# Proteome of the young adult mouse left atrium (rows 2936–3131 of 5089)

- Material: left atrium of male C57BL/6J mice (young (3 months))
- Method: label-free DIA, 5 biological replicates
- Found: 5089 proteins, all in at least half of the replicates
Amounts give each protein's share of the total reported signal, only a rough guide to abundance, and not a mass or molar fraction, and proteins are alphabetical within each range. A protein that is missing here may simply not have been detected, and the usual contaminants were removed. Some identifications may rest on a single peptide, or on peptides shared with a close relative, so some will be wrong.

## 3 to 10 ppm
- A1bg – Alpha-1B-glycoprotein
- Ablim3 – Actin-binding LIM protein 3
- Actbl2 – Beta-actin-like protein 2
- Adamtsl4 – ADAMTS-like protein 4
- Adss2 – Adenylosuccinate synthetase isozyme 2
- Aebp1 – Adipocyte enhancer-binding protein 1
- Agfg2 – Arf-GAP domain and FG repeat-containing protein 2
- Ahsa2 – Activator of 90 kDa heat shock protein ATPase homolog 2
- Aldh18a1 – Delta-1-pyrroline-5-carboxylate synthase
- Alpk3 – Alpha-protein kinase 3
- Anapc2 – Anaphase-promoting complex subunit 2
- Angptl2 – Angiopoietin-related protein 2
- Arl6ip1 – ADP-ribosylation factor-like protein 6-interacting protein 1
- Arl8a – ADP-ribosylation factor-like protein 8A
- Asap2 – Arf-GAP with SH3 domain, ANK repeat and PH domain-containing protein 2
- Atp6v1h – V-type proton ATPase subunit H
- Bacc1 – BPTF-associated chromatin complex component 1
- Bcap29 – B-cell receptor-associated protein 29
- Bcas3 – BCAS3 microtubule associated cell migration factor
- Birc6 – Dual E2 ubiquitin-conjugating enzyme/E3 ubiquitin-protein ligase BIRC6
- Brcc3 – Lys-63-specific deubiquitinase BRCC36
- C2 – Complement C2
- Cacnb2 – Voltage-dependent L-type calcium channel subunit beta-2
- Capn7 – Calpain-7
- Cd93 – Complement component C1q receptor
- Cdkn1b – Cyclin-dependent kinase inhibitor 1B
- Chordc1 – Cysteine and histidine-rich domain-containing protein 1
- Clcc1 – Chloride channel CLIC-like protein 1
- Cnot1 – CCR4-NOT transcription complex subunit 1
- Cnp – 2',3'-cyclic-nucleotide 3'-phosphodiesterase
- Cnpy3 – Protein canopy homolog 3
- Cnst – Consortin
- Cog6 – Conserved oligomeric Golgi complex subunit 6
- Col11a2 – Collagen alpha-2(XI) chain
- Commd5 – COMM domain-containing protein 5
- Cpsf7 – Cleavage and polyadenylation specificity factor subunit 7
- Cstf1 – Cleavage stimulation factor subunit 1
- Ctbp2 – C-terminal-binding protein 2
- Cyp27a1 – Sterol 26-hydroxylase, mitochondrial
- Dcaf6 – DDB1- and CUL4-associated factor 6
- Dcaf8 – DDB1- and CUL4-associated factor 8
- Dcps – m7GpppX diphosphatase
- Dcun1d1 – DCN1-like protein 1
- Ddc – Aromatic-L-amino-acid decarboxylase
- Dhx30 – ATP-dependent RNA helicase DHX30
- Diaph2 – Protein diaphanous homolog 2
- Dnajc25 – DnaJ homolog subfamily C member 25
- Dock1 – Dedicator of cytokinesis protein 1
- Dusp28 – Dual specificity phosphatase 28
- Eef1e1 – Eukaryotic translation elongation factor 1 epsilon-1
- Eif4g3 – Eukaryotic translation initiation factor 4 gamma 3
- Emc3 – ER membrane protein complex subunit 3
- Exoc1 – Exocyst complex component 1
- Fam120c – Constitutive coactivator of PPAR-gamma-like protein 2
- Fbxl20 – F-box/LRR-repeat protein 20
- Fmnl1 – Formin-like protein 1
- Fntb – Protein farnesyltransferase subunit beta
- Gclm – Glutamate--cysteine ligase regulatory subunit
- Ggps1 – Geranylgeranyl pyrophosphate synthase
- Glyr1 – Cytokine-like nuclear factor N-PAC
- Gopc – Golgi-associated PDZ and coiled-coil motif-containing protein
- H2-Ab1 – H-2 class II histocompatibility antigen, A beta chain
- Hacd1 – Very-long-chain (3R)-3-hydroxyacyl-CoA dehydratase 1
- Hdgfl2 – Hepatoma-derived growth factor-related protein 2
- Hectd3 – E3 ubiquitin-protein ligase HECTD3
- Hexa – Beta-hexosaminidase subunit alpha
- Hgs – Hepatocyte growth factor-regulated tyrosine kinase substrate
- Hint3 – Adenosine 5'-monophosphoramidase HINT3
- Hmbs – Porphobilinogen deaminase
- Hmgcs1 – Hydroxymethylglutaryl-CoA synthase, cytoplasmic
- Hnrnpa0 – Heterogeneous nuclear ribonucleoprotein A0
- Hs1bp3 – HCLS1-binding protein 3
- Hsd17b7 – 3-keto-steroid reductase/17-beta-hydroxysteroid dehydrogenase 7
- Igtp – Immunity-related GTPase family M protein 3
- Ilkap – Integrin-linked kinase-associated serine/threonine phosphatase 2C
- Inpp4a – Inositol polyphosphate-4-phosphatase type I A
- Itgb1bp2 – Integrin beta-1-binding protein 2
- Itgb5 – Integrin beta-5
- Itpr1 – Inositol 1,4,5-trisphosphate-gated calcium channel ITPR1
- Kifbp – KIF-binding protein
- Kpna4 – Importin subunit alpha-3
- Lrrfip1 – Leucine-rich repeat flightless-interacting protein 1
- Lsm4 – U6 snRNA-associated Sm-like protein LSm4
- Lsm8 – U6 snRNA-associated Sm-like protein LSm8
- Lyrm1 – LYR motif-containing protein 1
- Magoh – Protein mago nashi homolog
- Map2k2 – Dual specificity mitogen-activated protein kinase kinase 2
- Mavs – Mitochondrial antiviral-signaling protein
- Mbl2 – Mannose-binding protein C
- Mgrn1 – E3 ubiquitin-protein ligase MGRN1
- Mios – GATOR2 complex protein MIOS
- Mms19 – MMS19 nucleotide excision repair protein homolog
- Mrc2 – C-type mannose receptor 2
- Mrpl34 – Large ribosomal subunit protein bL34m
- Mtrex – Exosome RNA helicase MTR4
- Myl6b – Myosin light chain 6B
- Ncbp1 – Nuclear cap-binding protein subunit 1
- Nefl – Neurofilament light polypeptide
- Nemf – Ribosome quality control complex subunit NEMF
- Nfkb2 – Nuclear factor NF-kappa-B p100 subunit
- Ngly1 – Peptide-N(4)-(N-acetyl-beta-glucosaminyl)asparagine amidase
- Nptn – Neuroplastin
- Nrf1 – Nuclear respiratory factor 1
- Ntn1 – Netrin-1
- Nudt9 – ADP-ribose pyrophosphatase, mitochondrial
- Nup98 – Nuclear pore complex protein Nup98-Nup96
- Parp12 – Protein mono-ADP-ribosyltransferase PARP12
- Pdcd5 – Programmed cell death protein 5
- Pde4a – 3',5'-cyclic-AMP phosphodiesterase 4A
- Pelo – Protein pelota homolog
- Pet117 – Protein PET117 homolog, mitochondrial
- Pgm2l1 – Glucose 1,6-bisphosphate synthase
- Pi4k2a – Phosphatidylinositol 4-kinase type 2-alpha
- Pigt – GPI-anchor transamidase component PIGT
- Plekha2 – Pleckstrin homology domain-containing family A member 2
- Plekhm2 – Pleckstrin homology domain-containing family M member 2
- Pofut2 – GDP-fucose protein O-fucosyltransferase 2
- Poglut2 – Protein O-glucosyltransferase 2
- Polr2b – DNA-directed RNA polymerase II subunit RPB2
- Ppie – Peptidyl-prolyl cis-trans isomerase E
- Ppm1f – Protein phosphatase 1F
- Prkca – Protein kinase C alpha type
- Prkce – Protein kinase C epsilon type
- Prune2 – Protein prune homolog 2
- Ptbp2 – Polypyrimidine tract-binding protein 2
- Ptbp3 – Polypyrimidine tract-binding protein 3
- Ptgr1 – Prostaglandin reductase 1
- Ptpn1 – Tyrosine-protein phosphatase non-receptor type 1
- Ptrh2 – Peptidyl-tRNA hydrolase 2, mitochondrial
- Puf60 – Poly(U)-binding-splicing factor PUF60
- Pus1 – Pseudouridylate synthase 1 homolog
- Pycr2 – Pyrroline-5-carboxylate reductase 2
- Pygl – Glycogen phosphorylase, liver form
- Q0VG49 – Uncharacterized protein C15orf61 homolog
- Rab33b – Ras-related protein Rab-33B
- Rab35 – Ras-related protein Rab-35
- Rab3gap2 – Rab3 GTPase-activating protein non-catalytic subunit
- Rab8a – Ras-related protein Rab-8A
- Rab9a – Ras-related protein Rab-9A
- Rabl6 – Rab-like protein 6
- Rae1 – mRNA export factor
- Raver1 – Ribonucleoprotein PTB-binding 1
- Rbm12 – RNA-binding protein 12
- Rbm5 – RNA-binding protein 5
- Rdh11 – Retinol dehydrogenase 11
- Rftn1 – Raftlin
- Rhob – Rho-related GTP-binding protein RhoB
- RO60 – RNA-binding protein Ro60
- Rp2 – Protein XRP2
- Rplp2 – Large ribosomal subunit protein P2
- Sec31b – Protein transport protein Sec31B
- Sec63 – Translocation protein SEC63 homolog
- Selenot – Thioredoxin reductase-like selenoprotein T
- Serac1 – Protein SERAC1
- Sh3bgrl – Adapter Sh3bgrl
- Sh3gl1 – Endophilin-A2
- Skic2 – Superkiller complex protein 2
- Slc25a33 – Solute carrier family 25 member 33
- Slc27a4 – Long-chain fatty acid transport protein 4
- Smim20 – Small integral membrane protein 20
- Smpd1 – Sphingomyelin phosphodiesterase
- Snap47 – Synaptosomal-associated protein 47
- Snrpb2 – U2 small nuclear ribonucleoprotein B''
- Snx9 – Sorting nexin-9
- Sp100 – Nuclear autoantigen Sp-100
- Srm – Spermidine synthase
- Ssu72 – RNA polymerase II subunit A C-terminal domain phosphatase SSU72
- Stbd1 – Starch-binding domain-containing protein 1
- Stim1 – Stromal interaction molecule 1
- Stk24 – Serine/threonine-protein kinase 24
- Syn1 – Synapsin-1
- Synj1 – Synaptojanin-1
- Synm – Synemin
- Tafazzin – Tafazzin
- TCAIM – T-cell activation inhibitor, mitochondrial
- Tgfb1i1 – Transforming growth factor beta-1-induced transcript 1 protein
- Timm10 – Mitochondrial import inner membrane translocase subunit Tim10
- Tor1b – Torsin-1B
- Tpd52 – Tumor protein D52
- Tpm2 – Tropomyosin beta chain
- Tpr – Nucleoprotein TPR
- Tprkb – EKC/KEOPS complex subunit Tprkb
- Trappc13 – Trafficking protein particle complex subunit 13
- Triobp – TRIO and F-actin-binding protein
- Trp53i11 – Tumor protein p53-inducible protein 11
- Ttc39b – Tetratricopeptide repeat protein 39B
- Ugt1a7 – UDP-glucuronosyltransferase 1A7
- Usp39 – Ubiquitin carboxyl-terminal hydrolase 39
- Vasp – Vasodilator-stimulated phosphoprotein
- Vps11 – Vacuolar protein sorting-associated protein 11 homolog
- Wdr26 – WD repeat-containing protein 26
- Wdr44 – WD repeat-containing protein 44
- Wdr5 – WD repeat-containing protein 5
- Wipf1 – WAS/WASL-interacting protein family member 1
- Wipf3 – WAS/WASL-interacting protein family member 3
- Xrn2 – 5'-3' exoribonuclease 2